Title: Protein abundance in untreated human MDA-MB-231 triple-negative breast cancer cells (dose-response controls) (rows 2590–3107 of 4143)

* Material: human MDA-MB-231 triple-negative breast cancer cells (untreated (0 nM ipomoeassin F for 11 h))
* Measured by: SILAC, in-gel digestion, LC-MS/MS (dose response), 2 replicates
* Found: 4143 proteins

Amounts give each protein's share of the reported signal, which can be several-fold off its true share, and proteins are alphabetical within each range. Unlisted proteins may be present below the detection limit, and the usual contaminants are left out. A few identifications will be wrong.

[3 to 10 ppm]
Mth938 domain-containing protein (AAMDC); BRISC complex subunit Abraxas 2 (ABRAXAS2); Isobutyryl-CoA dehydrogenase, mitochondrial (ACAD8); Complex I assembly factor ACAD9, mitochondrial (ACAD9); Acyl-CoA-binding domain-containing protein 5 (ACBD5); Acyl-coenzyme A thioesterase 8 (ACOT8); Alpha-adducin (ADD1); Adipogenesis regulatory factor (ADIRF); Activity-dependent neuroprotector homeobox protein (ADNP); Protein argonaute-2 (AGO2); 1-acyl-sn-glycerol-3-phosphate acyltransferase epsilon (AGPAT5); Type-1 angiotensin II receptor-associated protein (AGTRAP); A-kinase anchor protein 8 (AKAP8); A-kinase anchor protein 8-like (AKAP8L); Proline-rich AKT1 substrate 1 (AKT1S1).
Delta-1-pyrroline-5-carboxylate dehydrogenase, mitochondrial (ALDH4A1); Dolichyl-phosphate beta-glucosyltransferase (ALG5); Alpha-1,2-mannosyltransferase ALG9 (ALG9); Alkaline phosphatase, germ cell type (ALPG/ALPP); Anaphase-promoting complex subunit 10 (ANAPC10); Anaphase-promoting complex subunit 7 (ANAPC7); Anoctamin-10 (ANO10); AP-1 complex subunit sigma-2 (AP1S2); Methylthioribulose-1-phosphate dehydratase (APIP); RNA helicase aquarius (AQR); Serine/threonine-protein kinase A-Raf (ARAF); Arf-GAP with Rho-GAP domain, ANK repeat and PH domain-containing protein 1 (ARAP1); ADP-ribosylation factor GTPase-activating protein 2 (ARFGAP2); ADP-ribosylation factor-like protein 6-interacting protein 6 (ARL6IP6); Armadillo repeat-containing protein 8 (ARMC8).
Arpin (ARPIN); cAMP-regulated phosphoprotein 19 (ARPP19); Acid ceramidase (ASAH1); ASNSD1 upstream open reading frame protein (ASDURF); ATPase family AAA domain-containing protein 2 (ATAD2); Endoplasmic reticulum transmembrane helix translocase (ATP13A1); V-type proton ATPase 116 kDa subunit a 1 (ATP6V0A1); V-type proton ATPase subunit D (ATP6V1D); V-type proton ATPase subunit F (ATP6V1F); V-type proton ATPase subunit H (ATP6V1H); Lipid droplet-regulating VLDL assembly factor AUP1 (AUP1); Tyrosine-protein kinase BAZ1B (BAZ1B); Branched-chain-amino-acid aminotransferase, cytosolic (BCAT1); BET1-like protein (BET1L); Bridging integrator 3 (BIN3).
Biogenesis of lysosome-related organelles complex 1 subunit 1 (BLOC1S1); Biogenesis of lysosome-related organelles complex 1 subunit 2 (BLOC1S2); Biogenesis of lysosome-related organelles complex 1 subunit 3 (BLOC1S3); Bridge-like lipid transfer protein family member 2 (BLTP2); Ribosome biogenesis protein BMS1 homolog (BMS1); Uncharacterized protein C14orf119 (C14orf119); UPF0235 protein C15orf40 (C15orf40); UPF0690 protein C1orf52 (C1orf52); Splicing factor C9orf78 (C9orf78); Caspase-7 (CASP7); Coiled-coil domain-containing protein 134 (CCDC134); Coiled-coil domain-containing protein 137 (CCDC137); Coiled-coil domain-containing protein 43 (CCDC43); Mitochondrial potassium channel (CCDC51); Coiled-coil domain-containing protein 93 (CCDC93).
Cyclin-D1-binding protein 1 (CCNDBP1); Cyclin-K (CCNK); CD2 antigen cytoplasmic tail-binding protein 2 (CD2BP2); Cell division cycle protein 16 homolog (CDC16); Anaphase-promoting complex subunit CDC26 (CDC26); Pre-mRNA-processing factor 17 (CDC40); CUB domain-containing protein 1 (CDCP1); Cyclin-dependent kinase 11A (CDK11A/CDK11B); Cyclin-dependent kinase 4 (CDK4); Cyclin-dependent kinase 6 (CDK6); Threonylcarbamoyladenosine tRNA methylthiotransferase (CDKAL1); Cyclin-dependent kinase 4 inhibitor C (CDKN2C); Phosphatidate cytidylyltransferase 2 (CDS2); Centrosomal protein of 55 kDa (CEP55); Centrin-2 (CETN2).
Mitochondrial intermembrane space import and assembly protein 40 (CHCHD4); Serine/threonine-protein kinase Chk1 (CHEK1); Charged multivesicular body protein 4a (CHMP4A); Cytosolic iron-sulfur assembly component 2A (CIAO2A); Chloride intracellular channel protein 6 (CLIC6/CLIC5); COX assembly mitochondrial protein 2 homolog (CMC2); Contactin-associated protein 1 (CNTNAP1); Bifunctional coenzyme A synthase (COASY); COMM domain-containing protein 10 (COMMD10); COMM domain-containing protein 6 (COMMD6); COMM domain-containing protein 8 (COMMD8); Coronin-7 (CORO7); Cytochrome c oxidase assembly protein COX19 (COX19); Carnitine O-palmitoyltransferase 2, mitochondrial (CPT2); Cytokine receptor-like factor 3 (CRLF3).
Crooked neck-like protein 1 (CRNKL1); Beta/gamma crystallin domain-containing protein 1 (CRYBG1); Cystatin-SN (CST1); Catenin beta-1 (CTNNB1); Protein CUSTOS (CUSTOS); DDB1- and CUL4-associated factor 13 (DCAF13); DDB1- and CUL4-associated factor 7 (DCAF7); Dynactin subunit 6 (DCTN6); DCN1-like protein 1 (DCUN1D1); Probable ATP-dependent RNA helicase DDX20 (DDX20); ATP-dependent RNA helicase DDX24 (DDX24); Probable ATP-dependent RNA helicase DDX41 (DDX41); ATP-dependent RNA helicase DDX54 (DDX54); Dehydrogenase/reductase SDR family member 4 (DHRS4/DHRS4L1); Dehydrogenase/reductase SDR family member 7B (DHRS7B).
ATP-dependent RNA helicase DHX29 (DHX29); Disks large-associated protein 4 (DLGAP4); Dynein axonemal assembly factor 10 (DNAAF10); DnaJ homolog subfamily B member 12 (DNAJB12); 5-hydroxymethyl-dUMP N-hydrolase (DNPH1); Deoxynucleotidyltransferase terminal-interacting protein 2 (DNTTIP2); Diphthine methyl ester synthase (DPH5); Dynein light chain 2, cytoplasmic (DYNLL2); 3-beta-hydroxysteroid-Delta(8),Delta(7)-isomerase (EBP); Evolutionarily conserved signaling intermediate in Toll pathway, mitochondrial (ECSIT); Enhancer of mRNA-decapping protein 4 (EDC4); Egl nine homolog 1 (EGLN1); EH domain-binding protein 1 (EHBP1); Eukaryotic translation initiation factor 4E-binding protein 1 (EIF4EBP1); ER membrane protein complex subunit 3 (EMC3).
ER membrane protein complex subunit 8 (EMC8); Endonuclease domain-containing 1 protein (ENDOD1); Transcription and mRNA export factor ENY2 (ENY2); Mammalian ependymin-related protein 1 (EPDR1); GTPase Era, mitochondrial (ERAL1); Endoplasmic reticulum lectin 1 (ERLEC1); Endogenous retrovirus group K3 member 1 (ERVK3-1); Exocyst complex component 8 (EXOC8); Protein FAM162A (FAM162A); Protein FAM177A1 (FAM177A1); F-box/LRR-repeat protein 18 (FBXL18); Ferredoxin-2, mitochondrial (FDX2); FLYWCH family member 2 (FLYWCH2); Fibronectin type III domain-containing protein 3B (FNDC3B); Protein farnesyltransferase/geranylgeranyltransferase type-1 subunit alpha (FNTA).
FUN14 domain-containing protein 2 (FUNDC2); Frataxin, mitochondrial (FXN); UAP56-interacting factor (FYTTD1); N-acetylgalactosaminyltransferase 7 (GALNT7); Guanidinoacetate N-methyltransferase (GAMT); H/ACA ribonucleoprotein complex subunit 1 (GAR1); Guanylate-binding protein 2 (GBP2); Grancalcin (GCA); Glycine cleavage system H protein, mitochondrial (GCSH); GRB10-interacting GYF protein 2 (GIGYF2); DNA replication complex GINS protein PSF1 (GINS1); DNA replication complex GINS protein PSF3 (GINS3); Alpha-galactosidase A (GLA); Beta-galactosidase (GLB1); Ganglioside GM2 activator (GM2A).
Guanine nucleotide-binding protein subunit beta-4 (GNB4); Guanine nucleotide-binding protein-like 3-like protein (GNL3L); N-acetylglucosamine-6-sulfatase (GNS); Golgin subfamily A member 3 (GOLGA3); Golgin subfamily A member 4 (GOLGA4); Golgi integral membrane protein 4 (GOLIM4); Golgi phosphoprotein 3-like (GOLPH3L); EKC/KEOPS complex subunit GON7 (GON7); Glycerol-3-phosphate acyltransferase 3 (GPAT3); G patch domain-containing protein 11 (GPATCH11); GRIP1-associated protein 1 (GRIPAP1); Glycogen synthase kinase-3 alpha (GSK3A); GSK3B-interacting protein (GSKIP); Maleylacetoacetate isomerase (GSTZ1); Guanylate kinase (GUK1).
HCLS1-associated protein X-1 (HAX1); HBS1-like protein (HBS1L); Hepatoma-derived growth factor-related protein 2 (HDGFL2); Beta-hexosaminidase subunit alpha (HEXA); HLA class II histocompatibility antigen, DR alpha chain (HLA-DRA); Hydroxymethylglutaryl-CoA lyase, mitochondrial (HMGCL); Hydroxymethylglutaryl-CoA synthase, cytoplasmic (HMGCS1); Histamine N-methyltransferase (HNMT); Histone PARylation factor 1 (HPF1); (3R)-3-hydroxyacyl-CoA dehydrogenase (HSD17B8); Heat shock factor protein 1 (HSF1); Heat shock 70 kDa protein 13 (HSPA13); Isocitrate dehydrogenase [NAD] subunit gamma, mitochondrial (IDH3G); Integrin-linked kinase-associated serine/threonine phosphatase 2C (ILKAP); 2-hydroxyacyl-CoA lyase 2 (ILVBL).
Inosine-5'-monophosphate dehydrogenase 1 (IMPDH1); SOSS complex subunit C (INIP); Importin-8 (IPO8); Ras GTPase-activating-like protein IQGAP3 (IQGAP3); Interferon regulatory factor 2-binding protein 2 (IRF2BP2); Interferon regulatory factor 9 (IRF9); Iron-sulfur cluster assembly enzyme ISCU (ISCU); Isochorismatase domain-containing protein 2 (ISOC2); Pre-mRNA-splicing factor ISY1 homolog (ISY1); Inositol 1,4,5-trisphosphate-gated calcium channel ITPR3 (ITPR3); Protein jagunal homolog 1 (JAGN1); Transcription factor Jun (JUN); Transcription factor JunD (JUND); BTB/POZ domain-containing protein KCTD5 (KCTD5); Lysine-specific histone demethylase 1A (KDM1A).
Kinesin-like protein KIF20A (KIF20A); Kinesin-like protein KIF23 (KIF23); Kinesin light chain 4 (KLC4); Kinetochore-associated protein 1 (KNTC1); Ragulator complex protein LAMTOR5 (LAMTOR5); La-related protein 4 (LARP4); Ribosomal biogenesis protein LAS1L (LAS1L); Galectin-8 (LGALS8); DNA ligase 1 (LIG1); DNA ligase 3 (LIG3); Lethal(2) giant larvae protein homolog 1 (LLGL1); Protein LLP homolog (LLPH); VIP36-like protein (LMAN2L); Lysophosphatidylcholine acyltransferase 1 (LPCAT1); U6 snRNA-associated Sm-like protein LSm5 (LSM5).
LYR motif-containing protein 4 (LYRM4); Transcription factor MafF (MAFF); Melanoma-associated antigen C1 (MAGEC1); Microtubule-associated protein 1 light chain 3 beta 2 (MAP1LC3B2/MAP1LC3B); MAP7 domain-containing protein 1 (MAP7D1); MAP kinase-activated protein kinase 3 (MAPKAPK3); Microtubule-associated protein RP/EB family member 2 (MAPRE2); E3 ubiquitin-protein ligase MARCHF5 (MARCHF5); Methyl-CpG-binding domain protein 3 (MBD3); Acyl-coenzyme A thioesterase MBLAC2 (MBLAC2); Methylcrotonoyl-CoA carboxylase subunit alpha, mitochondrial (MCCC1); Calcium uniporter protein, mitochondrial (MCU); Mediator of RNA polymerase II transcription subunit 30 (MED30); Mediator of RNA polymerase II transcription subunit 31 (MED31); Mitochondrial genome maintenance exonuclease 1 (MGME1).
MICOS complex subunit MIC13 (MICOS13); Migration and invasion enhancer 1 (MIEN1); Protein MIS12 homolog (MIS12); Target of rapamycin complex subunit LST8 (MLST8); Corrinoid adenosyltransferase MMAB (MMAB); Matrix metalloproteinase-14 (MMP14); MMS19 nucleotide excision repair protein homolog (MMS19); CDK-activating kinase assembly factor MAT1 (MNAT1); Molybdopterin synthase catalytic subunit (MOCS2); U3 small nucleolar ribonucleoprotein protein MPP10 (MPHOSPH10); Mannose-6-phosphate isomerase (MPI); rRNA methyltransferase 3, mitochondrial (MRM3); Large ribosomal subunit protein uL16m (MRPL16); Large ribosomal subunit protein bL17m (MRPL17); Large ribosomal subunit protein uL2m (MRPL2).
Large ribosomal subunit protein bL20m (MRPL20); Large ribosomal subunit protein bL21m (MRPL21); Large ribosomal subunit protein uL23m (MRPL23); Large ribosomal subunit protein uL3m (MRPL3); Large ribosomal subunit protein mL37 (MRPL37); Large ribosomal subunit protein mL38 (MRPL38); Large ribosomal subunit protein mL44 (MRPL44); Small ribosomal subunit protein uS11m (MRPS11); Small ribosomal subunit protein uS14m (MRPS14); Small ribosomal subunit protein uS15m (MRPS15); Small ribosomal subunit protein bS16m (MRPS16); Small ribosomal subunit protein uS17m (MRPS17); Small ribosomal subunit protein mS25 (MRPS25); Small ribosomal subunit protein mS27 (MRPS27); Small ribosomal subunit protein mS31 (MRPS31).
Small ribosomal subunit protein mS33 (MRPS33); Small ribosomal subunit protein mS35 (MRPS35); Poly(A) RNA polymerase, mitochondrial (MTPAP); Unconventional myosin-XVIIIa (MYO18A); N-alpha-acetyltransferase 20 (NAA20); Nucleus accumbens-associated protein 1 (NACC1); Neurochondrin (NCDN); Nck-associated protein 1 (NCKAP1); Nuclear receptor coactivator 5 (NCOA5); Nicastrin (NCSTN); NADH dehydrogenase [ubiquinone] 1 beta subcomplex subunit 7 (NDUFB7); NADH dehydrogenase [ubiquinone] 1 beta subcomplex subunit 8, mitochondrial (NDUFB8); NADH dehydrogenase [ubiquinone] iron-sulfur protein 5 (NDUFS5); Negative elongation factor C/D (NELFCD); Nestin (NES).
Nuclear factor NF-kappa-B p100 subunit (NFKB2); NF-kappa-B inhibitor epsilon (NFKBIE); Cysteine desulfurase (NFS1); Nuclear transcription factor Y subunit gamma (NFYC); NIF3-like protein 1 (NIF3L1); Ninein (NIN); NF-kappa-B-repressing factor (NKRF); Notchless protein homolog 1 (NLE1); Neurolysin, mitochondrial (NLN); 60S ribosomal export protein NMD3 (NMD3); Normal mucosa of esophagus-specific gene 1 protein (NMES1); Nicotinamide/nicotinic acid mononucleotide adenylyltransferase 1 (NMNAT1); Nucleolar complex protein 3 homolog (NOC3L); Nucleolar protein 6 (NOL6); Nucleolar MIF4G domain-containing protein 1 (NOM1).
Glucocorticoid receptor (NR3C1); Neurogranin (NRGN); Ribosome biogenesis protein NSA2 homolog (NSA2); 5'-nucleotidase domain-containing protein 3 (NT5DC3); Acyl-coenzyme A diphosphatase NUDT19 (NUDT19); ADP-ribose pyrophosphatase, mitochondrial (NUDT9); Nuclear pore complex protein Nup160 (NUP160); Nucleolar and spindle-associated protein 1 (NUSAP1); Protein O-GlcNAcase (OGA); Dynamin-like GTPase OPA1, mitochondrial (OPA1); Oxysterol-binding protein-related protein 8 (OSBPL8); Oligosaccharyltransferase complex subunit OSTC (OSTC); Deubiquitinase OTUD6B (OTUD6B); Ubiquitin thioesterase otulin (OTULIN); Protein kinase C and casein kinase substrate in neurons protein 3 (PACSIN3).
P antigen family member 5 (PAGE5); Serine/threonine-protein kinase PAK 4 (PAK4); Protein PALS2 (PALS2); Mitochondrial import inner membrane translocase subunit TIM16 (PAM16); Pantothenate kinase 2, mitochondrial (PANK2); PCI domain-containing protein 2 (PCID2); Programmed cell death protein 2-like (PDCD2L); Pyruvate dehydrogenase protein X component, mitochondrial (PDHX); p53 and DNA damage-regulated protein 1 (PDRG1); Pyridoxal-dependent decarboxylase domain-containing protein 1 (PDXDC1/PDXDC2P); Chronophin (PDXP); Proline-, glutamic acid- and leucine-rich protein 1 (PELP1); Peroxisomal membrane protein PEX14 (PEX14); Phosphorylated adapter RNA export protein (PHAX); Polyhomeotic-like protein 2 (PHC2).
Pleckstrin homology-like domain family A member 2 (PHLDA2); Phosphatidylinositol 4-kinase type 2-alpha (PI4K2A); GPI-anchor transamidase component PIGS (PIGS); Phosphatidylinositol 5-phosphate 4-kinase type-2 alpha (PIP4K2A); Serine/threonine-protein kinase N1 (PKN1); Plakophilin-2 (PKP2); Urokinase-type plasminogen activator (PLAU); Perilipin-2 (PLIN2); Plexin-B2 (PLXNB2); Bifunctional polynucleotide phosphatase/kinase (PNKP); Patatin-like phospholipase domain-containing protein 6 (PNPLA6); Polyribonucleotide nucleotidyltransferase 1, mitochondrial (PNPT1); DNA polymerase delta catalytic subunit (POLD1); DNA polymerase delta subunit 3 (POLD3); DNA-directed RNA polymerase I subunit RPA1 (POLR1A).
DNA-directed RNA polymerase II subunit RPB7 (POLR2G); DNA-directed RNA polymerase II subunit RPB9 (POLR2I); DNA-directed RNA polymerase II subunit RPB11-a (POLR2J/POLR2J3/POLR2J2); Ribonuclease P protein subunit p20 (POP7); Peptidyl-prolyl cis-trans isomerase C (PPIC); Peptidyl-prolyl cis-trans isomerase-like 4 (PPIL4); Nuclear inhibitor of protein phosphatase 1 (PPP1R8); Serine/threonine-protein phosphatase 2A 65 kDa regulatory subunit A beta isoform (PPP2R1B); Serine/threonine-protein phosphatase 4 regulatory subunit 2 (PPP4R2); Peptidylprolyl isomerase domain and WD repeat-containing protein 1 (PPWD1); 5'-AMP-activated protein kinase catalytic subunit alpha-1 (PRKAA1); Protein kinase C alpha type (PRKCA); Interferon-inducible double-stranded RNA-dependent protein kinase activator A (PRKRA); Serine/threonine-protein kinase PRP4 homolog (PRP4K); Proline-rich protein 11 (PRR11).
PC4 and SFRS1-interacting protein (PSIP1); Proteasome subunit beta type-10 (PSMB10); PSME3-interacting protein (PSME3IP1); Proteasome assembly chaperone 4 (PSMG4); Prostaglandin reductase 1 (PTGR1); Tyrosine-protein phosphatase non-receptor type 12 (PTPN12); Pumilio homolog 1 (PUM1); Pumilio homolog 3 (PUM3); Periodic tryptophan protein 1 homolog (PWP1); Periodic tryptophan protein 2 homolog (PWP2); Apoptosis-associated speck-like protein containing a CARD (PYCARD); Queuine tRNA-ribosyltransferase accessory subunit 2 (QTRT2); Ras-related protein Rab-27B (RAB27B); Rab3 GTPase-activating protein catalytic subunit (RAB3GAP1); Ras-related protein Rab-4A (RAB4A).
Ras-related protein Rab-8B (RAB8B); Prenylated Rab acceptor protein 1 (RABAC1); Rab GTPase-activating protein 1 (RABGAP1); Rab-like protein 3 (RABL3); Double-strand-break repair protein rad21 homolog (RAD21); Ran-binding protein 9 (RANBP9); Ras-related protein Rap-1A (RAP1A); Ribonucleoprotein PTB-binding 1 (RAVER1); Retinoblastoma-associated protein (RB1); RNA-binding protein 28 (RBM28); RNA binding motif protein, X-linked-like-1 (RBMXL1); CapZ-interacting protein (RCSD1); All-trans-retinol 13,14-reductase (RETSAT); 2-iminobutanoate/2-iminopropanoate deaminase (RIDA); Antiviral innate immune response receptor RIG-I (RIGI).
RAB7A-interacting MON1-CCZ1 complex subunit 1 (RIMOC1); Rho family-interacting cell polarization regulator 1 (RIPOR1); Ribonuclease H2 subunit B (RNASEH2B); Ribonuclease H2 subunit C (RNASEH2C); E3 ubiquitin-protein ligase RNF113A (RNF113A); E3 ubiquitin-protein ligase RNF114 (RNF114); E3 ubiquitin-protein ligase RNF181 (RNF181); RING finger protein 214 (RNF214); Rho-associated protein kinase 1 (ROCK1); Protein XRP2 (RP2); Ribosome production factor 2 homolog (RPF2); Ribosomal protein eL42-like (RPL36AL); Ribonuclease P protein subunit p25 (RPP25); Ribonuclease P protein subunit p40 (RPP40); Active regulator of SIRT1 (RPS19BP1).
Ribosomal protein S6 kinase alpha-1 (RPS6KA1); RUN and FYVE domain-containing protein 1 (RUFY1); RWD domain-containing protein 4 (RWDD4); Protein SAAL1 (SAAL1); Sorting and assembly machinery component 50 homolog (SAMM50); SR-related and CTD-associated factor 4 (SCAF4); Lysosome membrane protein 2 (SCARB2); Selenocysteine lyase (SCLY); Retinoid-inducible serine carboxypeptidase (SCPEP1); SCY1-like protein 2 (SCYL2); Stromal cell-derived factor 2-like protein 1 (SDF2L1); Serine dehydratase-like (SDSL); SEC14-like protein 2 (SEC14L2); Nucleoporin SEH1 (SEH1L); Methanethiol oxidase (SELENBP1).
Septin-10 (SEPTIN10); Septin-6 (SEPTIN6); Plasminogen activator inhibitor 1 (SERPINE1); Sphingosine-1-phosphate lyase 1 (SGPL1); NAD-dependent protein deacylase sirtuin-5, mitochondrial (SIRT5); Mitochondrial dicarboxylate carrier (SLC25A10); Mitochondrial carnitine/acylcarnitine carrier protein (SLC25A20); Equilibrative nucleoside transporter 1 (SLC29A1); Metal cation symporter ZIP14 (SLC39A14); Equilibrative nucleobase transporter 1 (SLC43A3); Kanadaptin (SLC4A1AP); Mothers against decapentaplegic homolog 3 (SMAD3); SWI/SNF-related matrix-associated actin-dependent regulator of chromatin subfamily A member 1 (SMARCA1); SWI/SNF-related matrix-associated actin-dependent regulator of chromatin subfamily B member 1 (SMARCB1); Survival motor neuron protein (SMN1).
Smoothelin (SMTN); Beta-2-syntrophin (SNTB2); Sorting nexin-9 (SNX9); Transcription factor Sp1 (SP1); Spartin (SPART); Kinetochore protein Spc24 (SPC24); Kinetochore protein Spc25 (SPC25); Kunitz-type protease inhibitor 2 (SPINT2); 28S rRNA (uridine-N(3))-methyltransferase (SPOUT1); SPRY domain-containing protein 4 (SPRYD4); RNA polymerase II subunit A C-terminal domain phosphatase SSU72 (SSU72); STING ER exit protein (STEEP1); Stromal interaction molecule 1 (STIM1); Serine/threonine-protein kinase 4 (STK4/STK3); Syntaxin-6 (STX6).
Syntaxin-binding protein 3 (STXBP3); SUN domain-containing protein 1 (SUN1); Transcription elongation factor SPT4 (SUPT4H1); Surfeit locus protein 6 (SURF6); Symplekin (SYMPK); Synaptojanin-2 (SYNJ2); Transforming acidic coiled-coil-containing protein 1 (TACC1); Transcription initiation factor TFIID subunit 10 (TAF10); Transgelin (TAGLN); Antigen peptide transporter 2 (TAP2); TBC1 domain family member 15 (TBC1D15); TBC1 domain family member 24 (TBC1D24); Serine/threonine-protein kinase TBK1 (TBK1); Trans-Golgi network integral membrane protein 2 (TGOLN2); THO complex subunit 1 (THOC1).
THO complex subunit 2 (THOC2); THO complex subunit 3 (THOC3); Mitochondrial import inner membrane translocase subunit Tim29 (TIMM29); Transmembrane 9 superfamily member 4 (TM9SF4); Protein lifeguard 3 (TMBIM1); Protein O-mannosyl-transferase TMTC3 (TMTC3); Transmembrane and ubiquitin-like domain-containing protein 1 (TMUB1); Torsin-1A (TOR1A); Cellular tumor antigen p53 (TP53); TP53-binding protein 1 (TP53BP1); Trafficking protein particle complex subunit 1 (TRAPPC1); Trafficking protein particle complex subunit 5 (TRAPPC5); Trafficking protein particle complex subunit 6B (TRAPPC6B); Zinc finger protein RFP (TRIM27); E3 ubiquitin-protein ligase TRIM33 (TRIM33).
TRIO and F-actin-binding protein (TRIOBP); tRNA (guanine(37)-N(1))-methyltransferase (TRMT5); Pseudouridylate synthase TRUB1 (TRUB1); TELO2-interacting protein 1 homolog (TTI1); Gamma-tubulin complex component 2 (TUBGCP2); Gamma-tubulin complex component 3 (TUBGCP3); U2 snRNP-associated SURP motif-containing protein (U2SURP); NEDD8-activating enzyme E1 catalytic subunit (UBA3); Ubiquitin-associated protein 2 (UBAP2); Ubiquitin-conjugating enzyme E2 E1 (UBE2E1); Ubiquitin-conjugating enzyme E2 G1 (UBE2G1); Ubiquitin-conjugating enzyme E2 R2 (UBE2R2); UbiA prenyltransferase domain-containing protein 1 (UBIAD1); Ubiquitin-like protein 7 (UBL7); Putative E3 ubiquitin-protein ligase UBR7 (UBR7).
E3 UFM1-protein ligase 1 (UFL1); Ubiquitin-fold modifier 1 (UFM1); E3 ubiquitin-protein ligase UHRF1 (UHRF1); Cytochrome b-c1 complex subunit 8 (UQCRQ); Vesicle transport protein USE1 (USE1); Ubiquitin carboxyl-terminal hydrolase 47 (USP47); Probable U3 small nucleolar RNA-associated protein 11 (UTP11); U3 small nucleolar RNA-associated protein 14 homolog A (UTP14A); U3 small nucleolar RNA-associated protein 15 homolog (UTP15); U3 small nucleolar RNA-associated protein 4 homolog (UTP4); Protein VAC14 homolog (VAC14); Vesicle-associated membrane protein 2 (VAMP2); Vesicle-associated membrane protein 7 (VAMP7); Spermatogenesis-defective protein 39 homolog (VIPAS39); Vacuolar protein-sorting-associated protein 25 (VPS25).
Vacuolar protein sorting-associated protein 33B (VPS33B); Vacuolar protein sorting-associated protein 4B (VPS4B); Vesicle transport through interaction with t-SNAREs homolog 1A (VTI1A); Wings apart-like protein homolog (WAPL); Tryptophan--tRNA ligase, mitochondrial (WARS2); Actin-binding protein WASF2 (WASF2); WASH complex subunit 2A (WASHC2A/WASHC2C); WD repeat and HMG-box DNA-binding protein 1 (WDHD1); WD repeat-containing protein 46 (WDR46); WD repeat-containing protein 55 (WDR55); tRNA (34-2'-O)-methyltransferase regulator WDR6 (WDR6); WD repeat-containing protein 75 (WDR75); Exportin-T (XPOT); Tyrosine--tRNA ligase, mitochondrial (YARS2); Protein YIF1A (YIF1A).
Zinc finger CCCH domain-containing protein 11A (ZC3H11A); Zinc finger CCCH domain-containing protein 18 (ZC3H18); Zinc finger CCCH domain-containing protein 4 (ZC3H4); AN1-type zinc finger protein 1 (ZFAND1); Zinc finger protein 22 (ZNF22); Zinc finger protein 428 (ZNF428); Zinc finger protein 706 (ZNF706); Outer kinetochore KNL1 complex subunit ZWINT (ZWINT).